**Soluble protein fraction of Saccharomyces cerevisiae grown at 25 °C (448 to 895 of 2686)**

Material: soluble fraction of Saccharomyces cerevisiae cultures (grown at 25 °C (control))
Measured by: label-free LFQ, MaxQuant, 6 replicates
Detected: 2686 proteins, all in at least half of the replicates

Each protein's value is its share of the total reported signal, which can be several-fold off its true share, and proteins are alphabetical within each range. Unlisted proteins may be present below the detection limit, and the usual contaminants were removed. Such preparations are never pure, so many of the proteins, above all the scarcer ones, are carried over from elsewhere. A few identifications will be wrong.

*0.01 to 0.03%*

| gene name | name |
| --- | --- |
| ABP140 | tRNA(Thr) (cytosine(32)-N(3))-methyltransferase |
| ADE8 | Phosphoribosylglycinamide formyltransferase |
| AIM17 | Probable oxidoreductase AIM17 |
| AIM2 | Protein AIM2 |
| AIM45 | Probable electron transfer flavoprotein subunit alpha, mitochondrial |
| AIM9 | Altered inheritance of mitochondria protein 9, mitochondrial |
| ALD5 | Aldehyde dehydrogenase 5, mitochondrial |
| ALT1 | Alanine aminotransferase, mitochondrial |
| AMD1 | AMP deaminase |
| APE1 | Vacuolar aminopeptidase 1 |
| ARC15 | Actin-related protein 2/3 complex subunit 5 |
| ARC40 | Actin-related protein 2/3 complex subunit 1 |
| ARG1 | Argininosuccinate synthase |
| ARG4 | Argininosuccinate lyase |
| ARI1 | NADPH-dependent aldehyde reductase ARI1 |
| ARO7 | Chorismate mutase |
| ARO9 | Aromatic amino acid aminotransferase 2 |
| ARP2 | Actin-related protein 2 |
| ARP3 | Actin-related protein 3 |
| ASF1 | Histone chaperone ASF1 |
| ATP16 | ATP synthase subunit delta, mitochondrial |
| ATP5 | ATP synthase subunit 5, mitochondrial |
| BAR1 | Barrierpepsin |
| BBC1 | Myosin tail region-interacting protein MTI1 |
| BCP1 | Protein BCP1 |
| BCY1 | cAMP-dependent protein kinase regulatory subunit |
| BFR1 | Nuclear segregation protein BFR1 |
| BFR2 | Protein BFR2 |
| BGL2 | Glucan 1,3-beta-glucosidase |
| BRO1 | Vacuolar-sorting protein BRO1 |
| CAJ1 | Protein CAJ1 |
| CAP2 | F-actin-capping protein subunit beta |
| CAR1 | Arginase |
| CCP1 | Cytochrome c peroxidase, mitochondrial |
| CCT3 | T-complex protein 1 subunit gamma |
| CCT4 | T-complex protein 1 subunit delta |
| CCT5 | T-complex protein 1 subunit epsilon |
| CCT6 | T-complex protein 1 subunit zeta |
| CCT7 | T-complex protein 1 subunit eta |
| CDC10 | Cell division control protein 10 |
| CDC3 | Cell division control protein 3 |
| CDC33 | Eukaryotic translation initiation factor 4E |
| CKA2 | Casein kinase II subunit alpha' |
| CLC1 | Clathrin light chain |
| CMS1 | Protein CMS1 |
| CNB1 | Calcineurin subunit B |
| CPS1 | Carboxypeptidase S |
| CRN1 | Coronin-like protein |
| CRP1 | Cruciform DNA-recognizing protein 1 |
| CSE1 | Importin alpha re-exporter |
| CUB1 | Cu(2+) suppressing and bleomycin sensitive protein 1 |
| CWH41 | Mannosyl-oligosaccharide glucosidase |
| DBP3 | ATP-dependent RNA helicase DBP3 |
| DBP5 | ATP-dependent RNA helicase DBP5 |
| DCS1 | m7GpppX diphosphatase |
| DEF1 | RNA polymerase II degradation factor 1 |
| DIS3 | Exosome complex exonuclease DIS3 |
| DRE2 | Fe-S cluster assembly protein DRE2 |
| ECM14 | Inactive metallocarboxypeptidase ECM14 |
| ECM33 | Cell wall protein ECM33 |
| EIS1 | Eisosome protein 1 |
| EMG1 | Ribosomal RNA small subunit methyltransferase NEP1 |
| EMI2 | Putative glucokinase-2 |
| ENT3 | Epsin-3 |
| ERG6 | Sterol 24-C-methyltransferase ERG6 |
| ETT1 | Enhancer of translation termination 1 |
| FAA1 | Long-chain-fatty-acid--CoA ligase 1 |
| FAA4 | Long-chain-fatty-acid--CoA ligase 4 |
| FES1 | Hsp70 nucleotide exchange factor FES1 |
| FET3 | Iron transport multicopper oxidase FET3 |
| FPR2 | Peptidyl-prolyl cis-trans isomerase FPR2 |
| FPR4 | FK506-binding protein 4 |
| FUN12 | Eukaryotic translation initiation factor 5B |
| GAR1 | H/ACA ribonucleoprotein complex subunit GAR1 |
| GCD6 | Translation initiation factor eIF2B subunit epsilon |
| GCN20 | Protein GCN20 |
| GCV2 | Glycine dehydrogenase (decarboxylating), mitochondrial |
| GCV3 | Glycine cleavage system H protein, mitochondrial |
| GLO2 | Hydroxyacylglutathione hydrolase, cytoplasmic isozyme |
| GPM3 | Phosphoglycerate mutase 3 |
| GPP2 | Glycerol-1-phosphate phosphohydrolase 2 |
| GRE3 | NADPH-dependent aldose reductase GRE3 |
| GRX2 | Glutaredoxin-2 |
| GRX4 | Monothiol glutaredoxin-4 |
| GSH1 | Glutamate--cysteine ligase |
| GSH2 | Glutathione synthetase GSH2 |
| GSY2 | Glycogen [starch] synthase isoform 2 |
| GVP36 | Protein GVP36 |
| HAM1 | Inosine triphosphate pyrophosphatase |
| HCH1 | Hsp90 co-chaperone HCH1 |
| HEM1 | 5-aminolevulinate synthase, mitochondrial |
| HEM13 | Oxygen-dependent coproporphyrinogen-III oxidase |
| HEM2 | Delta-aminolevulinic acid dehydratase |
| HHF1 | Histone H4 |
| HMF1 | Protein HMF1 |
| HNT1 | Adenosine 5'-monophosphoramidase HNT1 |
| HOG1 | Mitogen-activated protein kinase HOG1 |
| HPT1 | Hypoxanthine-guanine phosphoribosyltransferase |
| HSP10 | 10 kDa heat shock protein, mitochondrial |
| HSP31 | Glutathione-independent glyoxalase HSP31 |
| HSP78 | Heat shock protein 78, mitochondrial |
| HTA2/HTA1 | Histone H2A.2 |
| IDI1 | Isopentenyl-diphosphate delta-isomerase |
| IKI3 | Elongator complex protein 1 |
| ILV1 | Threonine dehydratase, mitochondrial |
| IMD2 | Inosine-5'-monophosphate dehydrogenase 2 |
| KAP95 | Importin subunit beta-1 |
| KEL3 | Kelch repeat-containing protein 3 |
| KGD2 | Dihydrolipoyllysine-residue succinyltransferase component of 2-oxoglutarate dehydrogenase complex, mitochondrial |
| KRI1 | Protein KRI1 |
| LAP2 | Leucine aminopeptidase 2 |
| LAP3 | Cysteine proteinase 1, mitochondrial |
| LAT1 | Dihydrolipoyllysine-residue acetyltransferase component of pyruvate dehydrogenase complex, mitochondrial |
| LHP1 | La protein homolog |
| LSC2 | Succinate--CoA ligase [ADP-forming] subunit beta, mitochondrial |
| LTV1 | Protein LTV1 |
| LYS12 | Homoisocitrate dehydrogenase, mitochondrial |
| MCM3 | DNA replication licensing factor MCM3 |
| MCR1 | NADH-cytochrome b5 reductase 2 |
| MDN1 | Midasin |
| MET22 | 3'(2'),5'-bisphosphate nucleotidase |
| MEU1 | S-methyl-5'-thioadenosine phosphorylase |
| MGE1 | GrpE protein homolog, mitochondrial |
| MLP1 | Protein MLP1 |
| MLS1 | Malate synthase 1 |
| MNP1 | Large ribosomal subunit protein bL12m |
| MPP10 | U3 small nucleolar RNA-associated protein MPP10 |
| MRI1 | Methylthioribose-1-phosphate isomerase |
| MRT4 | Ribosome assembly factor MRT4 |
| MTC1 | Maintenance of telomere capping protein 1 |
| MTD1 | Methylenetetrahydrofolate dehydrogenase [NAD(+)] |
| MTR4 | ATP-dependent RNA helicase DOB1 |
| MYO2 | Myosin-2 |
| NAT1 | N-terminal acetyltransferase A complex subunit NAT1 |
| NCP1 | NADPH--cytochrome P450 reductase |
| NHP2 | H/ACA ribonucleoprotein complex subunit NHP2 |
| NIF3 | NGG1-interacting factor 3 |
| NIP1 | Eukaryotic translation initiation factor 3 subunit C |
| NIT3 | Omega-amidase NIT3 |
| NMA111 | Pro-apoptotic serine protease NMA111 |
| NMT1 | Glycylpeptide N-tetradecanoyltransferase |
| NNT1 | Protein N-terminal and lysine N-methyltransferase EFM7 |
| NOG1 | Nucleolar GTP-binding protein 1 |
| NOP2 | 25S rRNA (cytosine(2870)-C(5))-methyltransferase |
| NSP1 | Nucleoporin NSP1 |
| NUG1 | Nuclear GTP-binding protein NUG1 |
| NUM1 | Nuclear migration protein NUM1 |
| PAN1 | Actin cytoskeleton-regulatory complex protein PAN1 |
| PAN5 | 2-dehydropantoate 2-reductase |
| PCM1 | Phosphoacetylglucosamine mutase |
| PDX3 | Pyridoxamine 5'-phosphate oxidase |
| PHO13 | 4-nitrophenylphosphatase |
| PMU1 | Probable phosphoglycerate mutase PMU1 |
| PNP1 | Purine nucleoside phosphorylase |
| POB3 | FACT complex subunit POB3 |
| PPH22 | Serine/threonine-protein phosphatase PP2A-2 catalytic subunit |
| PPX1 | Polyphosphatase |
| PRC1 | Carboxypeptidase Y |
| PRE1 | Proteasome subunit beta type-4 |
| PRE10 | Probable proteasome subunit alpha type-7 |
| PRE3 | Proteasome subunit beta type-1 |
| PRE4 | Proteasome subunit beta type-7 |
| PRE5 | Proteasome subunit alpha type-6 |
| PRE7 | Proteasome subunit beta type-6 |
| PRE8 | Proteasome subunit alpha type-2 |
| PRE9 | Proteasome subunit alpha type-3 |
| PRO1 | Glutamate 5-kinase |
| PRP43 | Pre-mRNA-splicing factor ATP-dependent RNA helicase PRP43 |
| PRS1 | Ribose-phosphate pyrophosphokinase 1 |
| PRS3 | Ribose-phosphate pyrophosphokinase 3 |
| PRS5 | Ribose-phosphate pyrophosphokinase 5 |
| PRT1 | Eukaryotic translation initiation factor 3 subunit B |
| PSE1 | Importin subunit beta-3 |
| PTC2 | Protein phosphatase 2C homolog 2 |
| PUB1 | Nuclear and cytoplasmic polyadenylated RNA-binding protein PUB1 |
| PUS1 | tRNA pseudouridine synthase 1 |
| PUT2 | Delta-1-pyrroline-5-carboxylate dehydrogenase, mitochondrial |
| QNS1 | Glutamine-dependent NAD(+) synthetase |
| RAP1 | DNA-binding protein RAP1 |
| RBG1 | Ribosome-interacting GTPase 1 |
| RDI1 | Rho GDP-dissociation inhibitor |
| REB1 | DNA-binding protein REB1 |
| RET2 | Coatomer subunit delta |
| RFA1 | Replication factor A protein 1 |
| RFA2 | Replication factor A protein 2 |
| RGT1 | Glucose transport transcription regulator RGT1 |
| RKI1 | Ribose-5-phosphate isomerase |
| RNR3 | Ribonucleoside-diphosphate reductase large chain 2 |
| RPB2 | DNA-directed RNA polymerase II subunit RPB2 |
| RPC40 | DNA-directed RNA polymerases I and III subunit RPAC1 |
| RPL16A | Large ribosomal subunit protein uL13A |
| RPL24A | Large ribosomal subunit protein eL24A |
| RPL36A/RPL36B | Large ribosomal subunit protein eL36A |
| RPL8A | Large ribosomal subunit protein eL8A |
| RPN11 | Ubiquitin carboxyl-terminal hydrolase RPN11 |
| RPN12 | 26S proteasome regulatory subunit RPN12 |
| RPN2 | 26S proteasome regulatory subunit RPN2 |
| RPN6 | 26S proteasome regulatory subunit RPN6 |
| RPS11B/RPS11A | Small ribosomal subunit protein uS17B |
| RPS1A | Small ribosomal subunit protein eS1A |
| RPS24B/RPS24A | Small ribosomal subunit protein eS24B |
| RPS31/RPL40B/RPL40A/… | Ubiquitin-ribosomal protein eS31 fusion protein |
| RPT1 | 26S proteasome regulatory subunit 7 homolog |
| RPT2 | 26S proteasome regulatory subunit 4 homolog |
| RPT3 | 26S proteasome regulatory subunit 6B homolog |
| RPT4 | 26S proteasome subunit RPT4 |
| RPT6 | 26S proteasome regulatory subunit 8 homolog |
| RRB1 | Ribosome assembly protein RRB1 |
| RRP5 | rRNA biogenesis protein RRP5 |
| RRS1 | Regulator of ribosome biosynthesis |
| RSP5 | E3 ubiquitin-protein ligase RSP5 |
| RVB2 | RuvB-like protein 2 |
| SAP155 | SIT4-associating protein SAP155 |
| SAR1 | Small COPII coat GTPase SAR1 |
| SDH1 | Succinate dehydrogenase [ubiquinone] flavoprotein subunit, mitochondrial |
| SEC16 | COPII coat assembly protein SEC16 |
| SEC24 | Protein transport protein SEC24 |
| SEC28 | Coatomer subunit epsilon |
| SEC7 | ADP-ribosylation factor guanine nucleotide-exchange factor SEC7 |
| SER2 | Phosphoserine phosphatase |
| SER33 | D-3-phosphoglycerate dehydrogenase 2 |
| SFA1 | S-(hydroxymethyl)glutathione dehydrogenase |
| SHP1 | UBX domain-containing protein 1 |
| SLA2 | Protein SLA2 |
| SLY1 | Protein SLY1 |
| SNF12 | Transcription regulatory protein SNF12 |
| SOL2 | 6-phosphogluconolactonase-like protein 2 |
| SPT5 | Transcription elongation factor SPT5 |
| SPT6 | Transcription elongation factor SPT6 |
| SSE2 | Heat shock protein homolog SSE2 |
| STE23 | A-factor-processing enzyme |
| STO1 | Nuclear cap-binding protein complex subunit 1 |
| SXM1 | Importin beta SMX1 |
| TDA3 | Putative oxidoreductase TDA3 |
| TIF4631 | Eukaryotic initiation factor 4F subunit p150 |
| TPD3 | Protein phosphatase PP2A regulatory subunit A |
| TPS2 | Trehalose-phosphatase |
| TPS3 | Trehalose synthase complex regulatory subunit TPS3 |
| TRM2 | tRNA (uracil(54)-C(5))-methyltransferase |
| TSL1 | Trehalose synthase complex regulatory subunit TSL1 |
| TSR1 | Ribosome biogenesis protein TSR1 |
| TSR4 | 20S rRNA accumulation protein 4 |
| TUB3 | Tubulin alpha-3 chain |
| TUM1 | Thiosulfate sulfurtransferase TUM1 |
| TWF1 | Twinfilin-1 |
| UBC1 | Ubiquitin-conjugating enzyme E2 1 |
| UBC4 | Ubiquitin-conjugating enzyme E2 4 |
| UBP6 | Ubiquitin carboxyl-terminal hydrolase 6 |
| UGA1 | 4-aminobutyrate aminotransferase |
| UTR4 | Enolase-phosphatase E1 |
| VMA7 | V-type proton ATPase subunit F |
| VPS1 | Vacuolar protein sorting-associated protein 1 |
| YBL036C | Pyridoxal phosphate homeostasis protein |
| YDL086W | Putative carboxymethylenebutenolidase |
| YFR006W | Uncharacterized peptidase YFR006W |
| YGL039W | Putative uncharacterized oxidoreductase YGL039W |
| YGP1 | Protein YGP1 |
| YGR054W | Eukaryotic translation initiation factor 2A |
| YGR130C | Uncharacterized protein YGR130C |
| YJL055W | LOG family protein YJL055W |
| YJL068C | S-formylglutathione hydrolase |
| YKL033W-A | Probable pseudouridine-5'-phosphatase YKL033W-A |
| YMR027W | Damage-control phosphatase YMR027W |
| YMR295C | Uncharacterized protein YMR295C |
| YMR315W | Uncharacterized protein YMR315W |
| YNK1 | Nucleoside diphosphate kinase |
| YNL108C | Uncharacterized protein YNL108C |
| YOL098C | Uncharacterized protein YOL098C |
| YRA1 | RNA annealing protein YRA1 |
| YSA1 | ADP-ribose pyrophosphatase |

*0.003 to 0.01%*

| gene | protein |
| --- | --- |
| ABF1 | ARS-binding factor 1 |
| ACH1 | Acetyl-CoA hydrolase |
| APD1 | Actin patches distal protein 1 |
| APE4 | Aspartyl aminopeptidase 4 |
| ARC35 | Actin-related protein 2/3 complex subunit 2 |
| ARF2 | ADP-ribosylation factor 2 |
| ARL1 | ADP-ribosylation factor-like protein 1 |
| ARO10 | Transaminated amino acid decarboxylase |
| ASE1 | Anaphase spindle elongation protein |
| ASP1 | L-asparaginase 1 |
| BCH1 | Protein BCH1 |
| BMS1 | Ribosome biogenesis protein BMS1 |
| CAB4 | Phosphopantetheine adenylyltransferase |
| CAF20 | Cap-associated protein CAF20 |
| CAK1 | Serine/threonine-protein kinase CAK1 |
| CAP1 | F-actin-capping protein subunit alpha |
| CBF1 | Centromere-binding protein 1 |
| CCW12 | Covalently-linked cell wall protein 12 |
| CDC21 | Thymidylate synthase |
| CHA1 | Catabolic L-serine/threonine dehydratase |
| CHS5 | Chitin biosynthesis protein CHS5 |
| CMP2 | Serine/threonine-protein phosphatase 2B catalytic subunit A2 |
| CUE5 | Ubiquitin-binding protein CUE5 |
| CYC8 | General transcriptional corepressor CYC8 |
| CYM1 | Presequence protease, mitochondrial |
| DPM1 | Dolichol-phosphate mannosyltransferase |
| DUR1,2 | Urea amidolyase |
| ECM16 | Probable ATP-dependent RNA helicase DHR1 |
| ELP2 | Elongator complex protein 2 |
| ENT2 | Epsin-2 |
| ERG12 | Mevalonate kinase |
| ERG8 | Phosphomevalonate kinase |
| ETR1 | Enoyl-[acyl-carrier-protein] reductase, mitochondrial |
| EUG1 | Protein disulfide-isomerase EUG1 |
| FCY1 | Cytosine deaminase |
| FIG4 | Polyphosphoinositide phosphatase |
| FKS1 | 1,3-beta-glucan synthase component FKS1 |
| FMP41 | Oxaloacetate tautomerase FMP41, mitochondrial |
| GAD1 | Glutamate decarboxylase |
| GGA2 | ADP-ribosylation factor-binding protein GGA2 |
| GLC3 | 1,4-alpha-glucan-branching enzyme |
| GLO1 | Glyoxalase I |
| GRX1 | Glutaredoxin-1 |
| GRX5 | Monothiol glutaredoxin-5, mitochondrial |
| HCA4 | ATP-dependent RNA helicase HCA4 |
| HEK2 | Heterogeneous nuclear rnp K-like protein 2 |
| HEM3 | Porphobilinogen deaminase |
| HGH1 | Protein HGH1 |
| HMO1 | High mobility group protein 1 |
| HOM3 | Aspartokinase |
| HPM1 | Histidine protein methyltransferase 1 |
| HSP42 | Heat shock protein 42 |
| HYR1 | Glutathione peroxidase-like peroxiredoxin HYR1 |
| IDP2 | Isocitrate dehydrogenase [NADP] cytoplasmic |
| IPI3 | Pre-rRNA-processing protein IPI3 |
| IRE1 | Serine/threonine-protein kinase/endoribonuclease IRE1 |
| IZH2 | ADIPOR-like receptor IZH2 |
| KRE33 | RNA cytidine acetyltransferase |
| LSB1 | LAS seventeen-binding protein 1 |
| LTE1 | Guanine nucleotide exchange factor LTE1 |
| MAM33 | Mitochondrial acidic protein MAM33 |
| MAP2 | Methionine aminopeptidase 2 |
| MCK1 | Protein kinase MCK1 |
| MCM5 | Minichromosome maintenance protein 5 |
| MDH3 | Malate dehydrogenase, peroxisomal |
| MEF1 | Elongation factor G, mitochondrial |
| MMS2 | Ubiquitin-conjugating enzyme variant MMS2 |
| MSC6 | Meiotic sister-chromatid recombination protein 6, mitochondrial |
| MYO5 | Myosin-5 |
| NAB3 | Nuclear polyadenylated RNA-binding protein 3 |
| NMD3 | 60S ribosomal export protein NMD3 |
| NOP4 | Nucleolar protein 4 |
| NOP7 | Pescadillo homolog |
| NOT5 | General negative regulator of transcription subunit 5 |
| NPA3 | GPN-loop GTPase 1 |
| NPL6 | Chromatin structure-remodeling complex subunit RSC7 |
| NSA2 | Ribosome biogenesis protein NSA2 |
| NUP159 | Nucleoporin NUP159 |
| OXP1 | 5-oxoprolinase |
| PAN6 | Pantoate--beta-alanine ligase |
| PCK1 | Phosphoenolpyruvate carboxykinase (ATP) |
| PIM1 | Lon protease homolog, mitochondrial |
| PIN4 | RNA-binding protein PIN4 |
| POR1 | Non-selective voltage-gated ion channel 1 |
| PPH21 | Serine/threonine-protein phosphatase PP2A-1 catalytic subunit |
| PPT1 | Serine/threonine-protein phosphatase T |
| PRX1 | Peroxiredoxin PRX1, mitochondrial |
| PTC3 | Protein phosphatase 2C homolog 3 |
| PUP2 | Proteasome subunit alpha type-5 |
| PUS4 | tRNA pseudouridine synthase 4 |
| PWP1 | Periodic tryptophan protein 1 |
| RBG2 | Ribosome-interacting GTPase 2 |
| RCK2 | Serine/threonine-protein kinase RCK2 |
| REX2 | Oligoribonuclease, mitochondrial |
| RGI1 | Respiratory growth induced protein 1 |
| RIA1 | Ribosome assembly protein 1 |
| RIB5 | Riboflavin synthase |
| RIX1 | Pre-rRNA-processing protein RIX1 |
| RMT2 | Protein arginine N-methyltransferase 2 |
| RNQ1 | [PIN+] prion protein RNQ1 |
| RPB3 | DNA-directed RNA polymerase II subunit RPB3 |
| RPB4 | DNA-directed RNA polymerase II subunit RPB4 |
| RPB8 | DNA-directed RNA polymerases I, II, and III subunit RPABC3 |
| RPC19 | DNA-directed RNA polymerases I and III subunit RPAC2 |
| RPF2 | Ribosome biogenesis protein RPF2 |
| RPL27B/RPL27A | Large ribosomal subunit protein eL27B |
| RPL9B | Large ribosomal subunit protein uL6B |
| RPN10 | 26S proteasome regulatory subunit RPN10 |
| RPS20 | Small ribosomal subunit protein uS10 |
| RRP12 | Ribosomal RNA-processing protein 12 |
| RRP4 | Exosome complex component RRP4 |
| RRP40 | Exosome complex component RRP40 |
| RRP45 | Exosome complex component RRP45 |
| RSC8 | Chromatin structure-remodeling complex protein RSC8 |
| RVS161 | Reduced viability upon starvation protein 161 |
| RVS167 | Reduced viability upon starvation protein 167 |
| SAS10 | Something about silencing protein 10 |
| SBA1 | Co-chaperone protein SBA1 |
| SCL1 | Proteasome subunit alpha type-1 |
| SCW4 | Probable family 17 glucosidase SCW4 |
| SDS23 | Protein SDS23 |
| SDS24 | Protein SDS24 |
| SEC17 | Alpha-soluble NSF attachment protein |
| SEC18 | Vesicular-fusion protein SEC18 |
| SEC8 | Exocyst complex component SEC8 |
| SFH1 | Chromatin structure-remodeling complex subunit SFH1 |
| SMT3 | Ubiquitin-like protein SMT3 |
| SNF1 | Carbon catabolite-derepressing protein kinase |
| SNF4 | 5'-AMP-activated protein kinase subunit gamma |
| SOL1 | 6-phosphogluconolactonase-like protein 1 |
| SPB1 | 27S pre-rRNA (guanosine(2922)-2'-O)-methyltransferase |
| SPE2 | S-adenosylmethionine decarboxylase proenzyme |
| SPN1 | Transcription factor SPN1 |
| SPT20 | SAGA complex subunit SPT20 |
| SQT1 | Ribosome assembly protein SQT1 |
| SRM1 | Guanine nucleotide exchange factor SRM1 |
| SRP68 | Signal recognition particle subunit SRP68 |
| SYO1 | Synchronized import protein 1 |
| TDA10 | Probable ATP-dependent kinase TDA10 |
| TFS1 | Carboxypeptidase Y inhibitor |
| TMA20 | Translation machinery-associated protein 20 |
| TMA46 | Translation machinery-associated protein 46 |
| TOM1 | E3 ubiquitin-protein ligase TOM1 |
| TOM22 | Mitochondrial import receptor subunit TOM22 |
| TOM70 | Mitochondrial import receptor subunit TOM70 |
| TOR2 | Serine/threonine-protein kinase TOR2 |
| TOS1 | Probable circularly permuted 1,3-beta-glucanase TOS1 |
| TPM1 | Tropomyosin-1 |
| TRM1 | tRNA (guanine(26)-N(2))-dimethyltransferase, mitochondrial |
| TRM5 | tRNA (guanine(37)-N(1))-methyltransferase |
| TUP1 | General transcriptional corepressor TUP1 |
| UBP1 | Ubiquitin carboxyl-terminal hydrolase 1 |
| UFD4 | Ubiquitin fusion degradation protein 4 |
| UTP22 | U3 small nucleolar RNA-associated protein 22 |
| VMA8 | V-type proton ATPase subunit D |
| VTC3 | Vacuolar transporter chaperone 3 complex subunit 3 |
| WWM1 | WW domain-containing protein WWM1 |
| YAR1 | Ankyrin repeat-containing protein YAR1 |
| YBR053C | Uncharacterized protein YBR053C |
| YCP4 | Flavoprotein-like protein YCP4 |
| YCR016W | Uncharacterized protein YCR016W |
| YCR051W | Ankyrin repeat-containing protein YCR051W |
| YER156C | MYG1 protein YER156C |
| YFR016C | Uncharacterized protein YFR016C |
| YGR210C | Uncharacterized GTP-binding protein YGR210C |
| YHI9 | Uncharacterized isomerase YHI9 |
| YKR018C | IML2-like protein YKR018C |
| YKT6 | Synaptobrevin homolog YKT6 |
| YML079W | Uncharacterized protein YML079W |
| YMR178W | Uncharacterized protein YMR178W |
| YMR196W | Uncharacterized protein YMR196W |
| YOL075C | Uncharacterized ABC transporter ATP-binding protein/permease YOL075C |
| YPK1 | Serine/threonine-protein kinase YPK1 |
| YPL225W | Protein PBDC1 homolog |
| YPT1 | GTP-binding protein YPT1 |
| YPT7 | Ypt/Rab-type GTPase YPT7 |
| YTM1 | Ribosome biogenesis protein YTM1 |
| ZEO1 | Protein ZEO1 |